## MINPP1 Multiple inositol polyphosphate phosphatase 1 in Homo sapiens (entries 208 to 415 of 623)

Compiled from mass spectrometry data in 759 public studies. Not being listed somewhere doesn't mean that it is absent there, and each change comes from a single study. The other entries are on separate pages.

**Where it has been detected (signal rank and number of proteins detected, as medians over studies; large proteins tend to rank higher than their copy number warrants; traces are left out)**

- CHLA-266 cells | no. 1800 of 2700 (1 study)
- U2OS cells | no. 2800 of 7000 (10 studies, middle half 2300 to 3700)
- bone marrow mesenchymal stem cells | no. 2500 of 5500 (2 studies, 2200 to 2800)
- A375 cells | no. 2600 of 6100 (11 studies, middle half 2100 to 3400)
- neurons | no. 2600 of 5800 (1 study)
- OV81.2 cells | no. 2900 of 7200 (1 study)
- AsPC-1 cells | no. 2800 of 6700 (1 study)
- pancreatic cancer cell lines | no. 2000 of 3500 (1 study)
- induced pluripotent stem cells | no. 3000 of 7700 (14 studies, middle half 1900 to 3800)
- glioma stem cells | no. 3100 of 8500 (2 studies, 3100 to 3200)
- Huh7 cells (Homo sapiens with Severe acute respiratory syndrome coronavirus 2) | no. 3000 of 7600 (1 study)
- bone marrow mesenchymal stromal cells | no. 2400 of 4800 (2 studies, 2200 to 2500)
- SK-N-SH cells (Homo sapiens with Japanese encephalitis virus) | no. 1900 of 3200 (1 study)
- HEK293T cells (Homo sapiens with Severe acute respiratory syndrome coronavirus 2) | no. 2500 of 5200 (1 study)
- mitral valve | no. 1900 of 3000 (1 study)
- MCF7 and T47D cells | no. 3000 of 7400 (1 study)
- H4 cells | no. 2500 of 5100 (1 study)
- ARPE-19 cells | no. 2800 of 6600 (2 studies, 2200 to 3300)
- MV4-11 cells | no. 3100 of 8100 (2 studies, 2700 to 3500)
- patient-derived glioblastoma cells | no. 2200 of 4100 (1 study)
- organotypic epidermis | no. 2800 of 6700 (1 study)
- blood platelets | no. 2200 of 4100 (1 study)
- SK-N-SH cells (Homo sapiens with West Nile virus) | no. 2000 of 3200 (1 study)
- Kasumi-1 cells | no. 2400 of 4500 (1 study)
- A549 cells (Homo sapiens with Severe acute respiratory syndrome coronavirus 2) | no. 2400 of 4500 (3 studies, 2300 to 4300)
- iPSC-derived cardiomyocyte differentiation culture | no. 2300 of 4400 (1 study)
- HEK293 cells | no. 2900 of 6900 (35 studies, middle half 2200 to 3500)
- SW1463 cells | no. 3300 of 8600 (1 study)
- iPSC-derived neurons | no. 3000 of 6900 (5 studies, 2800 to 3800)
- internal thoracic artery endothelial cells | no. 2000 of 3000 (1 study)
- U937 cells | no. 3100 of 7300 (1 study)
- MCF-7 cells | no. 2900 of 6700 (16 studies, middle half 2500 to 3200)
- BT-474 cells | no. 2800 of 6100 (3 studies, 2700 to 3200)
- stratum corneum | no. 2100 of 3500 (1 study)
- carotid atherosclerotic plaque | no. 2400 of 4400 (1 study)
- SF188 cells | no. 1900 of 2800 (1 study)
- MCF10A cells | no. 3100 of 7300 (4 studies, 2400 to 4100)
- MM.1S cells | no. 2800 of 6100 (6 studies, 2400 to 3300)
- RC-K8 cells | no. 3200 of 7800 (1 study)
- HepAD38 cells | no. 2400 of 4400 (1 study)
- ovarian tumor | no. 3200 of 7700 (2 studies, 3100 to 3200)
- MKL-1 cells (Homo sapiens with Merkel cell polyomavirus) | no. 2300 of 3900 (1 study)
- stem cell-derived cerebral organoids | no. 2700 of 5600 (1 study)
- UM-UC-3 cells | no. 2300 of 4100 (2 studies, 1700 to 3000)
- H1299 cells | no. 3100 of 7300 (3 studies, 2700 to 3600)
- SUM159PT cells | no. 2800 of 6000 (4 studies, 2400 to 3500)
- BT-549 cells | no. 3100 of 7000 (3 studies, 2500 to 4300)
- brainstem organoids | no. 2000 of 3000 (1 study)
- SK-N-BE(2) cells (Homo sapiens with Human alphaherpesvirus 3) | no. 2800 of 5600 (1 study)
- HFFF-TERT fibroblasts (Homo sapiens with Vaccinia virus) | no. 3100 of 6900 (2 studies, 2000 to 4200)
- HFFF-TERT fibroblasts | no. 3100 of 6900 (2 studies, 2000 to 4200)
- ovarian clear cell carcinoma cells | no. 2900 of 6100 (1 study)
- H226 cells | no. 2100 of 3100 (1 study)
- MDA-MB-231 cells | no. 2900 of 6200 (15 studies, middle half 2600 to 3600)
- C3A cells | no. 2200 of 3400 (1 study)
- HFF-1 cells (Homo sapiens with Human betaherpesvirus 5) | no. 2700 of 5100 (1 study)
- iPSC-derived midbrain dopaminergic neurons | no. 3100 of 6800 (2 studies, 2900 to 3300)
- SK-N-BE(2) cells | no. 3100 of 6600 (2 studies, 3000 to 3100)
- lung microvascular endothelial cells | no. 2600 of 4600 (1 study)
- H441 cells | no. 3400 of 7700 (2 studies, 3200 to 3500)
- skull bone marrow | no. 2500 of 4300 (1 study)
- K562 cells | no. 3000 of 6200 (20 studies, middle half 2600 to 3200)
- U251 cells | no. 2800 of 5400 (3 studies, 2300 to 3400)
- fibroblasts (Homo sapiens with human cytomegalovirus) | no. 3100 of 6600 (1 study)
- LPS141 cells | no. 3100 of 6600 (1 study)
- HCT116 cells | no. 3100 of 6500 (20 studies, middle half 2400 to 3400)
- sperm | no. 2400 of 3800 (4 studies, 1500 to 3400)
- VCaP cells | no. 3100 of 6300 (2 studies, 2700 to 3400)
- SU.86.86 cells | no. 3500 of 7900 (1 study)
- iPSC-derived cardiac cells | no. 3200 of 6800 (1 study)
- pancreatic cancer cells | no. 3100 of 6300 (3 studies, 2600 to 4600)
- HPAC cells | no. 3100 of 6100 (1 study)
- NCI-H2030 cells | no. 2900 of 5600 (2 studies, 2800 to 3000)
- SCC13 cells | no. 2600 of 4400 (1 study)
- endothelial cells | no. 2600 of 4300 (1 study)
- OVSAHO cells | no. 2800 of 5000 (1 study)
- pancreatic stellate cells | no. 2600 of 4200 (1 study)
- pluripotent stem cells | no. 3000 of 5600 (1 study)
- low-grade serous ovarian cancer cells | no. 2300 of 3400 (1 study)
- 293T cells | no. 3400 of 7600 (1 study)
- SW480 cells | no. 3500 of 7900 (5 studies, 1200 to 4800)
- SK-MEL-28 cells | no. 4200 of 11000 (1 study)
- cultured cancer cells | no. 3700 of 8300 (1 study)
- SNU-423 cells | no. 3300 of 6600 (1 study)
- BeWo b30 cells | no. 2600 of 4000 (1 study)
- bronchoalveolar lavage fluid | no. 2700 of 4600 (1 study)
- LNCaP AI cells | no. 3300 of 6700 (1 study)
- 293T cells (Homo sapiens with Severe acute respiratory syndrome coronavirus 2) | no. 3500 of 7600 (1 study)
- CuFi-5 cells | no. 2500 of 3700 (1 study)
- cancer cell lines | no. 3400 of 6900 (2 studies, 3000 to 3800)
- Hep3B2.1-7 cells | no. 3300 of 6600 (1 study)
- C-28/I2 cells | no. 2500 of 3800 (1 study)
- anterior lens capsule | no. 3000 of 5500 (1 study)
- gastric cancer cell lines | no. 3500 of 7500 (1 study)
- KGN cells | no. 2800 of 4600 (2 studies, 2700 to 2800)
- H9 embryonic stem cells | no. 2800 of 4600 (1 study)
- SK-MEL-2 cells | no. 3300 of 6600 (1 study)
- OVCAR-8 cells | no. 3300 of 6300 (2 studies, 2800 to 3700)
- embryoid bodies | no. 3500 of 7200 (1 study)
- iPSC-derived cortical neurons | no. 3000 of 5500 (2 studies, 2700 to 3400)
- BT-20 cells | no. 3700 of 8100 (1 study)
- cerebral organoids | no. 3200 of 6100 (7 studies, 1900 to 4100)
- MM6 cells | no. 3200 of 5900 (1 study)
- embryonic stem cells | no. 3500 of 7100 (6 studies, 2000 to 5000)
- iPSC-derived astrocytes (Homo sapiens with JC polyomavirus) | no. 3600 of 7600 (1 study)
- U-87 MG cells | no. 3700 of 7900 (2 studies, 2200 to 5100)
- synovial fibroblasts | no. 3200 of 6000 (1 study)
- HCCLM3 cells | no. 3200 of 5800 (1 study)
- GAMG cells | no. 3500 of 7000 (2 studies, 2000 to 4900)
- SaOS-2 cells | no. 3100 of 5400 (2 studies, 1900 to 4300)
- liver | no. 3100 of 5400 (8 studies, middle half 2300 to 3800)
- NCI-H292 cells | no. 3200 of 6000 (1 study)
- cortical organoids | no. 2700 of 4100 (2 studies, 2200 to 3200)
- WaGa cells (Homo sapiens with Merkel cell polyomavirus) | no. 2600 of 4000 (1 study)
- urothelial tumoroids | no. 2600 of 3800 (1 study)
- A375R cells | no. 3200 of 5600 (1 study)
- iPSC-derived myoblasts | no. 3200 of 5700 (1 study)
- HaCaT cells | no. 4000 of 9000 (2 studies, 2900 to 5100)
- MDA-MB-468 cells | no. 3500 of 6700 (3 studies, 2600 to 4600)
- bone marrow plasma cells | no. 3000 of 4900 (2 studies, 2500 to 3400)
- kidney | no. 3400 of 6400 (1 study)
- MIA PaCa-2 cells | no. 3400 of 6500 (6 studies, 2600 to 3900)
- intestinal epithelial cell monolayers | no. 3200 of 5500 (1 study)
- urothelial cells (Homo sapiens with BK polyomavirus) | no. 3700 of 7500 (1 study)
- keratinocytes | no. 3000 of 4900 (1 study)
- BJ-5ta cells | no. 3400 of 6400 (1 study)
- brain microvascular endothelial cells | no. 3100 of 5300 (3 studies, 3100 to 3700)
- LS180 cells | no. 4500 of 11000 (1 study)
- AC16 cells | no. 3500 of 6500 (2 studies, 3100 to 3900)
- retinal pigment epithelium | no. 3700 of 7100 (1 study)
- LP-1 cells | no. 3900 of 8100 (1 study)
- skin | no. 3000 of 4700 (1 study)
- urothelial cells | no. 3800 of 7500 (1 study)
- monocyte-derived macrophages | no. 3400 of 6300 (2 studies, 2800 to 4100)
- telencephalic organoids | no. 3300 of 5900 (1 study)
- SK-N-BE(2)-C cells | no. 3000 of 4700 (1 study)
- RH36 cells | no. 2800 of 4300 (1 study)
- LS1034 cells | no. 3900 of 7900 (1 study)
- Caco-2 cells | no. 3700 of 7100 (2 studies, 2900 to 4400)
- N/TERT keratinocytes | no. 3000 of 4700 (1 study)
- KM12C cells | no. 3600 of 6800 (1 study)
- SW620 cells | no. 3600 of 6800 (3 studies, 3300 to 4000)
- trophoblast stem cells | no. 3200 of 5200 (2 studies, 2900 to 3500)
- medulloblastoma | no. 3900 of 7700 (2 studies, 3600 to 4200)
- Calu-3 cells (Homo sapiens with Severe acute respiratory syndrome coronavirus 2) | no. 3800 of 7400 (4 studies, 2300 to 4300)
- Calu-3 cells | no. 3900 of 7400 (2 studies, 3600 to 4100)
- T-REx-293 cells | no. 3800 of 7100 (2 studies, 3200 to 4300)
- synovial membrane | no. 3700 of 7000 (1 study)
- HEL92.1.7 cells | no. 3400 of 5800 (1 study)
- AMO-1 cells | no. 3300 of 5300 (1 study)
- colorectal cancer organoids | no. 3600 of 6300 (2 studies, 3100 to 4100)
- hepatocytes | no. 3200 of 5100 (1 study)
- IGROV1 cells | no. 3300 of 5200 (1 study)
- lymphoma cell lines | no. 4300 of 9100 (1 study)
- liver sinusoidal endothelial cells | no. 3800 of 6800 (1 study)
- cardiac organoids | no. 3700 of 6600 (1 study)
- CD4+ T cells | no. 4000 of 7700 (1 study)
- umbilical vein endothelial cells | no. 3500 of 5900 (3 studies, 2100 to 4000)
- cultured adipocytes | no. 3500 of 6000 (1 study)
- KM12SM cells | no. 3700 of 6700 (1 study)
- BLM cells | no. 4000 of 7700 (1 study)
- A549-ACE2 cells (Homo sapiens with Severe acute respiratory syndrome coronavirus 2) | no. 3500 of 5700 (3 studies, 2800 to 3700)
- breast | no. 3900 of 7300 (1 study)
- skin tumor | no. 3700 of 6500 (1 study)
- iPSC-derived midbrain progenitor cells | no. 3700 of 6700 (1 study)
- A549-ACE2 cells (Homo sapiens with Severe acute respiratory syndrome-related coronavirus) | no. 3500 of 5700 (1 study)
- NT2-D1 cells | no. 3200 of 4800 (1 study)
- NB4 cells | no. 3600 of 6000 (1 study)
- D283 Med cells | no. 4500 of 9600 (1 study)
- tumor pericytes | no. 3500 of 5600 (1 study)
- AGS cells | no. 3700 of 6500 (2 studies, 3200 to 4200)
- DAOY cells | no. 3600 of 5900 (2 studies, 2800 to 4300)
- pancreas | no. 3700 of 6200 (1 study)
- medulloblastoma tumor | no. 4300 of 8300 (1 study)
- 1321N1 cells | no. 4900 of 11000 (1 study)
- cultured breast cell line | no. 3900 of 6900 (1 study)
- enteroids | no. 3800 of 6300 (1 study)
- pancreatic tumor | no. 4300 of 8200 (2 studies, 3700 to 4900)
- T47D cells | no. 3500 of 5600 (3 studies, 2500 to 4500)
- AML cells | no. 3800 of 6300 (2 studies, 3600 to 3900)
- A549-ACE2 cells | no. 3600 of 5700 (3 studies, 2800 to 3700)
- Mast97 cells | no. 4500 of 8700 (1 study)
- Panc 10.05 cells | no. 3600 of 5500 (1 study)
- NCI-H1975 cells | no. 4300 of 7900 (1 study)
- pleura | no. 3600 of 5500 (1 study)
- MAST109 cells | no. 4500 of 8700 (1 study)
- GP2d cells | no. 3800 of 6200 (1 study)
- HEL cells | no. 3600 of 5500 (1 study)
- colon mucosa | no. 3400 of 4900 (1 study)
- lung | no. 4900 of 9800 (2 studies, 4500 to 5300)
- HFFF-TERT fibroblasts (Homo sapiens with human cytomegalovirus) | no. 3700 of 5800 (1 study)
- SW1990 cells | no. 4100 of 7000 (1 study)
- RKO cells | no. 4200 of 7100 (4 studies, 2700 to 5000)
- 22Rv1 cells | no. 4000 of 6300 (4 studies, 1600 to 5000)
- H460 cells | no. 4000 of 6500 (1 study)
- LX-2 cells | no. 4300 of 7300 (2 studies, 4200 to 4400)
- A549 cells (Homo sapiens with Influenza B virus) | no. 3700 of 5300 (1 study)
- MFM223 and MDA-MB-231 cells | no. 4300 of 6900 (1 study)
- mesangial cells | no. 4200 of 6800 (1 study)
- CD34+ hematopoietic stem/progenitor cells | no. 4300 of 7000 (1 study)
- iPSC-derived macrophages | no. 4900 of 9100 (1 study)
- Caco-2 cells (Homo sapiens with Severe acute respiratory syndrome coronavirus 2) | no. 4400 of 7400 (1 study)
- colon organoids | no. 4500 of 7500 (1 study)
- colon goblet cells | no. 4300 of 6800 (1 study)
- jejunal enteroids | no. 4300 of 6700 (1 study)
- testis | no. 4000 of 5700 (1 study)
- SK-MEL-147 cells | no. 4700 of 8000 (1 study)
- Jurkat cells | no. 4600 of 7500 (7 studies, 2400 to 5100)